# PAK1 (Serine/threonine-protein kinase PAK 1) in Homo sapiens (entries 1 to 223 of 671)

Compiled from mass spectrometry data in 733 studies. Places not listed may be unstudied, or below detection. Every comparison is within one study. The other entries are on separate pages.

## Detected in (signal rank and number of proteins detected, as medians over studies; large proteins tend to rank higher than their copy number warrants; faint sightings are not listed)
• mammary xenograft tumor (Homo sapiens with Mus musculus) | rank 100 of 8100 (1 study)
• NIH:OVCAR-3 cells | rank 250 of 4900 (1 study)
• temporal cortex | rank 330 of 4800 (2 studies, 250 to 420)
• dorsolateral prefrontal cortex | rank 290 of 2800 (1 study)
• cholangiocytes | rank 490 of 7500 (1 study)
• cerebral cortex | rank 440 of 5500 (5 studies, 320 to 1100)
• prefrontal cortex | rank 240 of 1600 (3 studies, 170 to 510)
• frontal cortex | rank 350 of 3500 (6 studies, 220 to 780)
• NT2-D1 cells | rank 490 of 4800 (1 study)
• temporal lobe | rank 460 of 3800 (1 study)
• iPSC-derived microglia | rank 620 of 6700 (2 studies, 240 to 1000)
• middle temporal gyrus | rank 450 of 3200 (1 study)
• NT2 cells | rank 680 of 6100 (2 studies, 660 to 700)
• amygdala | rank 370 of 1700 (1 study)
• hippocampus | rank 580 of 4100 (4 studies, 410 to 1700)
• brain | rank 630 of 4700 (5 studies, 180 to 3100)
• sensorimotor cortex | rank 540 of 3200 (1 study)
• PSN1 cells | rank 900 of 8900 (1 study)
• HMC3 cells | rank 910 of 8200 (1 study)
• OPM-2 cells | rank 910 of 8100 (1 study)
• substantia nigra | rank 720 of 4800 (3 studies, 630 to 780)
• occipital cortex | rank 670 of 3800 (1 study)
• white matter | rank 620 of 3100 (4 studies, 350 to 930)
• trophectoderm-like cells | rank 1000 of 8600 (1 study)
• parietal cortex | rank 690 of 3700 (1 study)
• NCM460 cells | rank 420 of 1300 (1 study)
• H441 cells | rank 1000 of 7700 (2 studies, 790 to 1200)
• skin-derived mast cells | rank 750 of 4100 (1 study)
• pluripotent stem cells | rank 890 of 5600 (1 study)
• OVCAR-3 cells | rank 1000 of 7300 (3 studies, 750 to 2500)
• iPSC-derived retinal pigment epithelium | rank 1000 of 7600 (1 study)
• colon goblet cells | rank 1000 of 6800 (1 study)
• telencephalic organoids | rank 950 of 5900 (1 study)
• lymphoma cell lines | rank 1200 of 9100 (1 study)
• gastric tumor tissue | rank 480 of 1500 (1 study)
• H9 embryonic stem cells | rank 890 of 4600 (1 study)
• OE19 cells | rank 760 of 3200 (1 study)
• urothelial cells | rank 1200 of 7500 (1 study)
• urothelial cells (Homo sapiens with BK polyomavirus) | rank 1200 of 7500 (1 study)
• motor cortex | rank 770 of 3000 (1 study)
• cerebellum | rank 870 of 3700 (5 studies, 690 to 1400)
• entorhinal cortex | rank 1000 of 4800 (1 study)
• Panc-1 cells | rank 1200 of 6600 (5 studies, 700 to 4200)
• fibroblasts (Homo sapiens with human cytomegalovirus) | rank 1200 of 6600 (1 study)
• perirhinal cortex | rank 1000 of 4900 (1 study)
• head and neck squamous cell carcinoma tumor | rank 1400 of 9200 (1 study)
• colorectal adenoma | rank 1100 of 5200 (2 studies, 750 to 1400)
• iPSC-derived cardiomyocyte differentiation culture | rank 1000 of 4400 (1 study)
• neuroblastoma cells | rank 440 of 800 (1 study)
• induced pluripotent stem cells | rank 1300 of 7200 (19 studies, middle half 1000 to 2000)
• iPSC-derived neurons | rank 1300 of 6800 (6 studies, 730 to 3000)
• colorectal cancer organoids | rank 1300 of 6200 (3 studies, 1200 to 1500)
• HEK293A cells | rank 1100 of 4400 (1 study)
• 2-cell embryo | rank 1300 of 6100 (1 study)
• germinal vesicle oocytes | rank 1300 of 6000 (1 study)
• HT-29 cells | rank 1400 of 7500 (5 studies, 810 to 4200)
• BT-474 cells | rank 1300 of 6100 (3 studies, 980 to 1800)
• SW1463 cells | rank 1600 of 8600 (1 study)
• blood neutrophils | rank 1100 of 4000 (7 studies, 560 to 1800)
• HFFF-TERT fibroblasts (Homo sapiens with Human betaherpesvirus 5) | rank 1500 of 7800 (1 study)
• iPSC-derived midbrain dopaminergic neurons | rank 1400 of 6800 (2 studies, 1200 to 1600)
• pancreatic duct-like organoids | rank 1200 of 5200 (2 studies, 860 to 1600)
• intestinal organoid monolayers (Homo sapiens with microbial community) | rank 1400 of 6300 (1 study)
• iPSC-derived neuronal cells | rank 1500 of 7600 (1 study)
• Calu-3 cells (Homo sapiens with Severe acute respiratory syndrome coronavirus 2) | rank 1500 of 7400 (3 studies, 1400 to 3400)
• brain organoids (Homo sapiens with Oropouche virus) | rank 1300 of 5200 (1 study)
• hESC-derived organoids | rank 1500 of 7200 (1 study)
• KM12C cells | rank 1500 of 6800 (1 study)
• meninges | rank 890 of 2400 (1 study)
• dentate gyrus | rank 1300 of 4900 (1 study)
• LP-1 cells | rank 1600 of 8100 (1 study)
• MKN cells | rank 860 of 2200 (1 study)
• T24 cells | rank 1600 of 7700 (2 studies, 1300 to 2000)
• intestine | rank 870 of 2200 (1 study)
• BJ-5ta cells | rank 1500 of 6400 (1 study)
• high-grade glioma | rank 1300 of 4600 (1 study)
• NB4 cells | rank 1200 of 3800 (1 study)
• MNT-1 cells | rank 1400 of 5800 (2 studies, 1400 to 1500)
• neural stem cells | rank 1800 of 8400 (2 studies, 1400 to 2100)
• SW620 cells | rank 1600 of 6700 (4 studies, 930 to 2300)
• medulla oblongata | rank 1100 of 2900 (1 study)
• Huh1 cells | rank 1500 of 5900 (2 studies)
• SKM-1 cells | rank 1500 of 6000 (1 study)
• hippocampal graft (Homo sapiens with Mus musculus) | rank 1700 of 7600 (1 study)
• iPS cells | rank 1100 of 3400 (5 studies, 830 to 1700)
• hCMEC/D3 cells | rank 1500 of 5500 (2 studies, 1100 to 1900)
• HFFF2 cells (Homo sapiens with Human betaherpesvirus 5) | rank 1600 of 6800 (1 study)
• spleen | rank 1100 of 3200 (1 study)
• LS180 cells | rank 2100 of 11000 (1 study)
• prostate cancer cells | rank 1800 of 8400 (2 studies, 470 to 3200)
• double-positive cells | rank 1500 of 5800 (1 study)
• iPSC-derived dopaminergic neurons | rank 1900 of 8800 (1 study)
• midbrain organoids | rank 1400 of 4400 (2 studies, 660 to 2100)
• LS1034 cells | rank 1800 of 7900 (1 study)
• KM12L4a cells | rank 1600 of 5600 (1 study)
• KM12SM cells | rank 1700 of 6700 (1 study)
• MOLT-4 cells | rank 1600 of 6100 (1 study)
• QBI-293 cells | rank 1800 of 7000 (1 study)
• tumor | rank 1700 of 6200 (1 study)
• induced neurons | rank 1600 of 5900 (5 studies, 1100 to 2000)
• neurons | rank 1600 of 5800 (1 study)
• glioblastoma tumor | rank 1200 of 3100 (1 study)
• MFM223 and MDA-MB-231 cells | rank 1800 of 6900 (1 study)
• K029A cells | rank 1800 of 6600 (1 study)
• Caco-2 cells (Homo sapiens with Severe acute respiratory syndrome coronavirus 2) | rank 1500 of 5100 (4 studies, 1100 to 2800)
• BeWo b30 cells | rank 1400 of 4000 (1 study)
• neutrophils | rank 1200 of 3100 (4 studies, 760 to 1400)
• HFFF-TERT fibroblasts (Homo sapiens with human cytomegalovirus) | rank 1700 of 5800 (1 study)
• EBC-1 cells | rank 1500 of 5000 (2 studies, 1500 to 1600)
• peripheral blood leukocytes | rank 1400 of 4100 (1 study)
• CA1 region of hippocampus | rank 1600 of 5300 (1 study)
• BT-549 cells | rank 1900 of 7000 (3 studies, 1700 to 3700)
• intermediate monocytes | rank 1400 of 4100 (1 study)
• cerebral organoids | rank 1700 of 5700 (8 studies, middle half 1400 to 2000)
• A2780 cells | rank 1900 of 7300 (3 studies, 1400 to 5200)
• oral squamous cell carcinoma tissue | rank 940 of 1700 (1 study)
• H460 cells | rank 1900 of 6500 (1 study)
• Caco-2 cells | rank 1600 of 4900 (6 studies, 840 to 2900)
• SD-1 cells | rank 1800 of 5700 (1 study)
• embryonic stem cells | rank 2000 of 7200 (5 studies, 770 to 2800)
• mammary epithelial and breast cancer cell lines | rank 1500 of 4300 (1 study)
• GP2d cells | rank 1900 of 6200 (1 study)
• Merkel cell carcinoma xenograft tumor (Homo sapiens with Mus musculus) | rank 2400 of 11000 (1 study)
• lentoid bodies | rank 2200 of 8700 (1 study)
• MOLM-13 cells | rank 2100 of 7600 (2 studies, 1300 to 2900)
• 2102Ep cells | rank 1300 of 3200 (1 study)
• dermal fibroblasts | rank 1900 of 6100 (4 studies, 1300 to 3300)
• cerebellar cortex | rank 930 of 1500 (1 study)
• monocytes | rank 1400 of 3400 (2 studies, 1000 to 1800)
• oocytes | rank 1100 of 1900 (1 study)
• iPSC-derived cortical neurons | rank 1800 of 5500 (2 studies, 1500 to 2100)
• pluripotent stem cell-derived neurons | rank 1600 of 4100 (1 study)
• Kasumi-1 cells | rank 1600 of 4500 (3 studies, 1600 to 3200)
• bone marrow mesenchymal stem cells | rank 2000 of 7100 (1 study)
• KURAMOCHI cells | rank 1700 of 5100 (1 study)
• olfactory bulb | rank 1400 of 3000 (2 studies, 810 to 1900)
• HFFF2 cells | rank 2000 of 6700 (1 study)
• lung | rank 2300 of 8800 (3 studies, 840 to 3400)
• skeletal muscle | rank 1600 of 4200 (5 studies, 560 to 3500)
• ChiPS4 cells | rank 1600 of 3900 (1 study)
• MCF10A cells | rank 2200 of 7400 (3 studies, 1400 to 4600)
• thoracic aorta | rank 2100 of 6800 (1 study)
• TT cells | rank 2300 of 8100 (1 study)
• SNU-C5 cells (Homo sapiens with Escherichia coli) | rank 2400 of 9100 (1 study)
• renal proximal tubular epithelial cells | rank 2200 of 7500 (1 study)
• U2OS cells | rank 2100 of 6500 (14 studies, middle half 1800 to 2300)
• LX-2 cells | rank 2200 of 7300 (2 studies, 1500 to 2800)
• endometrium | rank 1600 of 4000 (1 study)
• patient-derived tumoroids | rank 2100 of 6600 (1 study)
• osteosarcoma cells | rank 2200 of 7100 (1 study)
• SNU-C5 cells | rank 2300 of 8000 (1 study)
• stem cell-derived cerebral organoids | rank 1900 of 5600 (1 study)
• skin mast cells | rank 1400 of 2900 (1 study)
• HepG2 cells | rank 2200 of 7200 (6 studies, 1600 to 3900)
• iPSC-derived astrocytes | rank 2200 of 6900 (2 studies, 1600 to 2700)
• blastocyst | rank 2000 of 5800 (1 study)
• renal proximal tubular epithelial cells (Homo sapiens with BK polyomavirus) | rank 2300 of 7500 (1 study)
• embryoid bodies | rank 2300 of 7200 (1 study)
• Jurkat cells | rank 2300 of 7500 (9 studies, middle half 1300 to 2600)
• THP-1 macrophages (Homo sapiens with Vaccinia virus) | rank 2300 of 7200 (1 study)
• ovarian tumor | rank 2300 of 7300 (3 studies, 1900 to 2700)
• Flp-In T-REx 293 cells | rank 2400 of 8300 (1 study)
• brain microvascular endothelial cells | rank 2100 of 6300 (2 studies, 1600 to 2700)
• cancer cell lines | rank 2200 of 6900 (2 studies, 1300 to 3200)
• giant cell tumor of bone cells | rank 2300 of 7000 (1 study)
• esophagus | rank 2100 of 5800 (3 studies, 1200 to 3600)
• intestinal epithelial cell monolayers | rank 2000 of 5500 (1 study)
• Panc 10.05 cells | rank 2000 of 5500 (1 study)
• jejunal enterocytes | rank 2200 of 6200 (1 study)
• DLD-1 cells | rank 1900 of 4600 (7 studies, 1100 to 3700)
• Hep3B2.1-7 cells | rank 2200 of 6600 (1 study)
• choroid plexus organoids | rank 2200 of 6300 (1 study)
• colon | rank 1800 of 4400 (5 studies, 780 to 2900)
• CaOV3 cells | rank 2000 of 5000 (1 study)
• Caki-1 cells | rank 1300 of 2200 (1 study)
• cortical organoids | rank 2000 of 4900 (4 studies, 1700 to 2300)
• MM.1S cells | rank 2200 of 5900 (7 studies, 960 to 3600)
• colon organoids | rank 1600 of 3300 (3 studies, 1500 to 1800)
• BJ fibroblasts | rank 1400 of 2500 (1 study)
• MCF7-TR cells | rank 1600 of 3100 (1 study)
• low-density neutrophils | rank 1600 of 3200 (1 study)
• HaCaT cells | rank 2600 of 8400 (3 studies, 1800 to 5400)
• jejunal mucosa | rank 2300 of 6400 (1 study)
• placenta | rank 1400 of 2500 (1 study)
• HFFF-TERT fibroblasts (Homo sapiens with Vaccinia virus) | rank 2400 of 6900 (2 studies, 2000 to 2800)
• iPSC-derived macrophages | rank 2100 of 5300 (3 studies, 600 to 3000)
• OVSAHO cells | rank 2000 of 5000 (1 study)
• HFFF-TERT fibroblasts | rank 2400 of 6900 (2 studies, 2000 to 2900)
• SK-OV-3 cells | rank 1900 of 4400 (2 studies)
• enteroids | rank 2300 of 6300 (1 study)
• tear fluid | rank 1700 of 3200 (2 studies, 1500 to 1800)
• liver metastasis | rank 2500 of 7000 (1 study)
• frontal lobe | rank 1600 of 3000 (1 study)
• T47D cells | rank 2100 of 5200 (4 studies, 1100 to 3000)
• MDA-MB-231 cells | rank 2400 of 6500 (8 studies, middle half 650 to 4300)
• breast tumor | rank 2100 of 4900 (3 studies, 2000 to 3800)
• 22Rv1 cells | rank 2100 of 4900 (3 studies, 1800 to 3900)
• U251 cells | rank 2400 of 6600 (2 studies, 1600 to 3200)
• AML blasts | rank 2300 of 5800 (2 studies, 1800 to 2800)
• AGS cells | rank 2200 of 5300 (3 studies, 1700 to 4400)
• Calu-3 cells | rank 2600 of 7400 (2 studies, 1400 to 3800)
• exocrine pancreas parenchyma | rank 2300 of 5900 (1 study)
• naive pluripotent stem cells | rank 2000 of 4300 (1 study)
• KBM-7 cells | rank 2600 of 7500 (1 study)
• neural progenitor cells | rank 2600 of 7300 (3 studies, 1500 to 3000)
• Capan-2 cells | rank 2100 of 4900 (1 study)
• COR-L24 cells | rank 2800 of 8500 (1 study)
• LPS141 cells | rank 2500 of 6600 (1 study)
• SW48 cells | rank 1800 of 3400 (1 study)
• Ishikawa cells | rank 2500 of 6800 (1 study)
• SK-MEL-147 cells | rank 2700 of 8000 (1 study)
• adipose tissue mast cells | rank 1700 of 3000 (1 study)
• hepatic progenitor cells | rank 1800 of 3400 (1 study)
• kidney organoids | rank 1900 of 3800 (2 studies, 1400 to 2400)
• colon mucosa | rank 1900 of 3700 (4 studies, 1600 to 2100)
• colorectal tumor | rank 2200 of 5100 (4 studies, 1900 to 3800)
• transplanted colon organoids | rank 2100 of 4700 (1 study)
• D283 Med cells | rank 3000 of 9600 (1 study)
• HCT-15 cells | rank 2400 of 5900 (2 studies, 1200 to 3600)
• KG-1a cells | rank 2400 of 6000 (1 study)
• NB1 cells | rank 2900 of 8300 (2 studies, 1300 to 4500)
• iPSC-derived cardiomyocytes | rank 2500 of 6500 (3 studies, 1200 to 3100)
• NCI-H660 cells | rank 3100 of 9500 (1 study)